## MGAL_10B089654, Elongation factor 1-beta in Mytilus galloprovincialis

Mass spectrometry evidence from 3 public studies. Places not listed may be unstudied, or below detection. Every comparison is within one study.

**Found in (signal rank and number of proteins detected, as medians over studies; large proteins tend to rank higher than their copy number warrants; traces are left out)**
  oocytes	rank 310 of 2700 (1 study)
  gill	rank 390 of 3600 (1 study)
  hemocytes	rank 470 of 1100 (1 study)